Protein abundance in non-embryogenic callus of Hass avocado (Persea americana) [1-205 of 1437]

These callus cultures of the Hass avocado cultivar were started from immature zygotic embryos. They were grown in darkness on Murashige and Skoog medium with sucrose and the synthetic auxin picloram, then lost their capacity to form somatic embryos after subculture. They serve as the reference state against which embryogenic cultures are compared.

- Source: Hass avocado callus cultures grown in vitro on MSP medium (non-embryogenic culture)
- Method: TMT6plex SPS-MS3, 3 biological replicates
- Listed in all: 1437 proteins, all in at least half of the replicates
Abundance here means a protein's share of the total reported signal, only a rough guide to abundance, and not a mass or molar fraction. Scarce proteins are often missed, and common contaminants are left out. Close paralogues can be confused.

Rank	Id	Protein name	Share (%)
1	DryUN02589	phosphoglycerate kinase	1.1
2	AnLuUN026192	heat shock protein 60	1
3	DryUN01129	heat shock cognate protein 70-1	0.85
4	UN003045_Accession02	sucrose synthase 4	0.74
5	UN04259_Drymifolia	ATP synthase alpha/beta family protein	0.6
6	AnLuUN034975	Aldolase superfamily protein	0.54
7	hassUN007713	TCP-1/cpn60 chaperonin family protein	0.54
8	hassUN009629	Enolase	0.52
9	FuEuUN003328	nucleolin like 1	0.5
10	DryUN26814	Histone superfamily protein	0.49
11	PA10000528_Hass	chaperonin-60alpha	0.49
12	PA10046698_Hass	Glycosyl hydrolase superfamily protein	0.49
13	SusUN049766	Pollen Ole e 1 allergen and extensin family protein	0.48
14	drymUN017643	ADP/ATP carrier 2	0.47
15	AnLuUN021329		0.46
16	DryUN01854	chloroplast heat shock protein 70-2	0.45
17	TolUN207450	Histone superfamily protein	0.44
18	AnLuUN010792	ATP synthase subunit 1	0.42
19	AnLuUN001060	Clathrin, heavy chain	0.42
20	hassUN015337	alcohol dehydrogenase 1	0.42
21	hassUN004643	Cobalamin-independent synthase family protein	0.42
22	DryUN23275	ADP-ribosylation factor A1F	0.42
23	drymUN016757	Lactate/malate dehydrogenase family protein	0.41
24	TolUN006892	UDP-glucose 6-dehydrogenase family protein	0.4
25	PA10000091_Hass	Tubulin/FtsZ family protein	0.39
26	drymUN022742	general regulatory factor 2	0.38
27	drymUN001829	S-adenosyl-L-homocysteine hydrolase	0.38
28	drymUN008550	T-complex protein 1 alpha subunit	0.38
29	DryUN12788	Ribosomal protein L30/L7 family protein	0.38
30	TolUN003085	Transketolase	0.37
31	FuEuUN017258	pfkB-like carbohydrate kinase family protein	0.37
32	hassUN021443	voltage dependent anion channel 1	0.37
33	drymUN021231	Cyclophilin-like peptidyl-prolyl cis-trans isomerase family protein	0.36
34	hassUN019008	thioredoxin family protein	0.36
35	hassUN011921	UDP-glucose pyrophosphorylase 2	0.36
36	TolUN003432	cell division cycle 48	0.36
37	UN005989_Accession01	Pyruvate kinase family protein	0.35
38	TolUN008417	PDI-like 1-1	0.35
39	AnLuUN015953	multifunctional protein 2	0.35
40	DryUN12780	glyoxalase I homolog	0.35
41	DryUN06937	aspartate aminotransferase 3	0.35
42	drymUN006842	Phosphoglycerate mutase, 2,3-bisphosphoglycerate-independent	0.34
43	hassUN007379	TCP-1/cpn60 chaperonin family protein	0.34
44	drymUN008579	TCP-1/cpn60 chaperonin family protein	0.33
45	hassUN012272	Pyruvate kinase family protein	0.33
46	DryUN14223	Ribosomal protein S5 family protein	0.33
47	FuEuUN012405	Translation elongation factor EF1B, gamma chain	0.32
48	AnLuUN071696	Ribosomal protein L6 family protein	0.32
49	DryUN36615	cyclophilin 5	0.32
50	DryUN14576	fibrillarin 1	0.32
51	PA10004254	alpha-xylosidase 1	0.32
52	PA10037341	hemoglobin 1	0.32
53	AnLuUN012571	Enoyl-CoA hydratase/isomerase family	0.31
54	AnLuUN029095	TCP-1/cpn60 chaperonin family protein	0.31
55	FuEuUN003564	translation initiation factor 3B1	0.31
56	FuEuUN028212	Lactoylglutathione lyase / glyoxalase I family protein	0.3
57	FuEuUN013509	NmrA-like negative transcriptional regulator family protein	0.3
58	AnLuUN053431	Peroxidase superfamily protein	0.3
59	PA10002196	adenosine kinase 2	0.3
60	AnLuUN055546	thiazole biosynthetic enzyme, chloroplast (ARA6) (THI1) (THI4)	0.29
61	FuEuUN017370	Ribosomal protein L10 family protein	0.29
62	UN01374_Drymifolia	Chaperone protein htpG family protein	0.29
63	DryUN07469	Aldolase-type TIM barrel family protein	0.29
64	UN16015_Drymifolia	receptor for activated C kinase 1B	0.29
65	AnLuUN046016	Ribosomal protein L4/L1 family	0.28
66	AnLuUN029891	stress-inducible protein, putative	0.28
67	AnLuUN040925	cytosolic NADP+-dependent isocitrate dehydrogenase	0.28
68	hassUN023219	Lactate/malate dehydrogenase family protein	0.28
69	drymUN037539	Ribosomal protein L14	0.27
70	AnLuUN047821	actin-11	0.27
71	FuEuUN018457	histone deacetylase 3	0.27
72	SusUN005285	Thiamine pyrophosphate dependent pyruvate decarboxylase family protein	0.26
73	PA10002543	TUDOR-SN protein 1	0.26
74	DryUN29820	endoribonuclease L-PSP family protein	0.26
75	SusUN000983	ubiquitin activating enzyme 2	0.26
76	FuEuUN004577	phosphoglucose isomerase 1	0.26
77	DryUN07530	monodehydroascorbate reductase 1	0.25
78	hassUN002905	26S proteasome regulatory subunit S2 1A	0.25
79	TolUN006049	TCP-1/cpn60 chaperonin family protein	0.25
80	DryUN08439	metallopeptidase M24 family protein	0.24
81	AnLuUN033037	TCP-1/cpn60 chaperonin family protein	0.24
82	DryUN14030	polygalacturonase inhibiting protein 1	0.24
83	TolUN007456	Phosphoglucomutase/phosphomannomutase family protein	0.24
84	DryUN00026	Ribosomal protein S5/Elongation factor G/III/V family protein	0.24
85	TolUN000694	aconitase 1	0.24
86	FuEuUN007660	Phosphofructokinase family protein	0.24
87	TolUN008598	NAD(P)-linked oxidoreductase superfamily protein	0.24
88	hassUN002886	serine hydroxymethyltransferase 4	0.23
89	AnLuUN014508	heat shock protein 90.1	0.23
90	UN026656_Accession01	prohibitin 4	0.23
91	SusUN047307	glycosylphosphatidylinositol-anchored lipid protein transfer 1	0.23
92	AnLuUN053082	Eukaryotic aspartyl protease family protein	0.23
93	DryUN00706		0.23
94	AnLuUN053760	ribosomal protein L24	0.23
95	PA10003587_Hass	heat shock protein 91	0.22
96	AnLuUN046429	phosphate transporter 3	0.22
97	UN00980_Drymifolia	MA3 domain-containing protein	0.22
98	drymUN028899	receptor-like protein kinase-related family protein	0.22
99	UN002581_Accession02	phospholipase D alpha 1	0.22
100	hassUN009030	PDI-like 1-4	0.22
101	DryUN30908	Ribosomal protein L6 family	0.22
102	AnLuUN045067	general regulatory factor 8	0.22
103	UN024855_Accession01	Ribosomal protein S3Ae	0.22
104	SusUN019977	adenylate kinase 1	0.22
105	FuEuUN016862	chaperonin 20	0.22
106	hassUN001444	valyl-tRNA synthetase / valine--tRNA ligase (VALRS)	0.21
107	drymUN025983	voltage dependent anion channel 2	0.21
108	hassUN043900	thioredoxin-dependent peroxidase 2	0.21
109	PA10001063_Hass	calreticulin 1b	0.21
110	hassUN016720	RNA-binding (RRM/RBD/RNP motifs) family protein	0.21
111	DryUN13030	Aldolase-type TIM barrel family protein	0.21
112	PA10000625	dehydroascorbate reductase 2	0.21
113	DryUN17577	glyoxylate reductase 1	0.21
114	PA10000476	calnexin 1	0.21
115	AnLuUN057691		0.21
116	UN20527_Drymifolia	HSP20-like chaperones superfamily protein	0.21
117	DryUN37781	S18 ribosomal protein	0.21
118	FuEuUN025955	annexin 8	0.2
119	drymUN007817	lipoamide dehydrogenase 1	0.2
120	hassUN026926	Aldolase-type TIM barrel family protein	0.2
121	UN04030_Drymifolia	D-3-phosphoglycerate dehydrogenase	0.2
122	FuEuUN008316	NAD(P)-binding Rossmann-fold superfamily protein	0.2
123	drymUN005298	peptidase M1 family protein	0.2
124	UN024678_Accession02	ATP synthase D chain, mitochondrial	0.2
125	hassUN018880	dolichyl-diphosphooligosaccharide-protein glycosyltransferase 48kDa subunit family protein	0.2
126	PA10001685	ribosomal protein L18	0.2
127	drymUN009045	monodehydroascorbate reductase 6	0.2
128	AnLuUN083999	Nascent polypeptide-associated complex (NAC), alpha subunit family protein	0.19
129	UN11366_Drymifolia	cold, circadian rhythm, and rna binding 2	0.19
130	DryUN26245	Ribosomal protein S4	0.19
131	DryUN36908		0.19
132	AnLuUN022656	mitochondrial HSO70 2	0.19
133	drymUN001956	aspartate kinase-homoserine dehydrogenase i	0.19
134	SusUN028358	pfkB-like carbohydrate kinase family protein	0.19
135	UN15636_Drymifolia	Calcium-dependent lipid-binding (CaLB domain) family protein	0.19
136	DryUN12084	Serine protease inhibitor (SERPIN) family protein	0.19
137	AnLuUN060680	2-oxoglutarate (2OG) and Fe(II)-dependent oxygenase superfamily protein	0.19
138	DryUN35706	Ribosomal protein S8 family protein	0.19
139	hassUN010133	P-loop containing nucleoside triphosphate hydrolases superfamily protein	0.19
140	AnLuUN053213	SPFH/Band 7/PHB domain-containing membrane-associated protein family	0.19
141	AnLuUN028112	Phosphoglycerate kinase family protein	0.18
142	AnLuUN011986	Adaptin family protein	0.18
143	FuEuUN000357	FUNCTIONS IN: molecular_function unknown	0.18
144	UN000661_Accession01	Stabilizer of iron transporter SufD / Polynucleotidyl transferase	0.18
145	AnLuUN047960	Chitinase family protein	0.18
146	PA10004568_Hass	ATP citrate lyase (ACL) family protein	0.18
147	AnLuUN026354	Cytosol aminopeptidase family protein	0.18
148	UN015277_Accession02	Proteasome component (PCI) domain protein	0.18
149	hassUN029455	Ribosomal L28e protein family	0.18
150	AnLuUN021915	Class II aaRS and biotin synthetases superfamily protein	0.18
151	DryUN04669	Class II aminoacyl-tRNA and biotin synthetases superfamily protein	0.18
152	FuEuUN016385	Aluminium induced protein with YGL and LRDR motifs	0.18
153	AnLuUN037740	ribosomal protein L5 B	0.18
154	FuEuUN008007	TCP-1/cpn60 chaperonin family protein	0.18
155	drymUN015521	PDI-like 2-2	0.18
156	FuEuUN023031	proteasome subunit PAB1	0.17
157	AnLuUN047121	GroES-like zinc-binding alcohol dehydrogenase family protein	0.17
158	PA10000301_Hass	Chaperone protein htpG family protein	0.17
159	DryUN37636	basic chitinase	0.17
160	DryUN08464	RNA-binding KH domain-containing protein	0.17
161	drymUN044620	Ribosomal protein L32e	0.17
162	hassUN011222	general regulatory factor 9	0.16
163	FuEuUN002104	CLPC homologue 1	0.16
164	UN022824_Accession02	proteasome alpha subunit D2	0.16
165	AnLuUN053043	Ribosomal protein L13 family protein	0.16
166	UN047864_Accession01	PHYTOCYSTATIN 2	0.16
167	DryUN29026	GroES-like family protein	0.16
168	hassUN012697	triosephosphate isomerase	0.16
169	UN015931_Accession01	Co-chaperone GrpE family protein	0.16
170	DryUN03366	RNA-binding (RRM/RBD/RNP motifs) family protein	0.16
171	UN020991_Accession02	GDSL-like Lipase/Acylhydrolase superfamily protein	0.16
172	DryUN07609	regulatory particle AAA-ATPase 2A	0.16
173	TolUN007635	GTP binding	0.16
174	hassUN010247	aldehyde dehydrogenase 10A8	0.16
175	PA10014946_Hass	prohibitin 2	0.16
176	FuEuUN015093	GroES-like zinc-binding dehydrogenase family protein	0.16
177	DryUN06588	DEAD/DEAH box RNA helicase family protein	0.16
178	FuEuUN018794	NAD(P)-binding Rossmann-fold superfamily protein	0.16
179	hassUN023615	Ribosomal protein S3 family protein	0.16
180	AnLuUN038095	alanine aminotransferas	0.16
181	DryUN17918	Ras-related small GTP-binding family protein	0.16
182	hassUN056801	Ribosomal S17 family protein	0.16
183	FuEuUN008727	Insulinase (Peptidase family M16) protein	0.15
184	UN026815_Accession02	Ribosomal protein S4 (RPS4A) family protein	0.15
185	DryUN00080	phosphoenolpyruvate carboxylase 3	0.15
186	AnLuUN017414	Threonyl-tRNA synthetase	0.15
187	PA10004192_Hass	phosphoglucosamine mutase family protein	0.15
188	TolUN027150	Small nuclear ribonucleoprotein family protein	0.15
189	FuEuUN006573	Arginyl-tRNA synthetase, class Ic	0.15
190	UN018934_Accession02	Thioredoxin superfamily protein	0.15
191	FuEuUN003576	coatomer gamma-2 subunit, putative / gamma-2 coat protein, putative / gamma-2 COP, putative	0.15
192	PA10003179	R-protein L3 B	0.15
193	UN21061_Drymifolia	ascorbate peroxidase 1	0.15
194	UN002603_Accession02	Raffinose synthase family protein	0.15
195	drymUN013833	adenylosuccinate synthase	0.15
196	PA10011183_Hass	HXXXD-type acyl-transferase family protein	0.15
197	AnLuUN015235	HEAT SHOCK PROTEIN 89.1	0.14
198	AnLuUN030499	Aldolase-type TIM barrel family protein	0.14
199	drymUN012940	Citrate synthase family protein	0.14
200	DryUN28956	FK506-binding protein 15 kD-1	0.14
201	FuEuUN019217	N-terminal nucleophile aminohydrolases (Ntn hydrolases) superfamily protein	0.14
202	TolUN007367	aldehyde dehydrogenase 2B7	0.14
203	PA10014180_Hass	NOP56-like pre RNA processing ribonucleoprotein	0.14
204	DryUN07674	RAB GDP dissociation inhibitor 2	0.14
205	TolUN020694	NAP1-related protein 2	0.14

The most abundant proteins are central metabolic enzymes, led by phosphoglycerate kinase, aldolase and enolase, together with chaperones (HSP60, HSC70-1, chaperonin-60alpha) and sucrose synthase 4. Histones, nucleolin, fibrillarin and several ribosomal proteins also rank highly, consistent with actively dividing cells.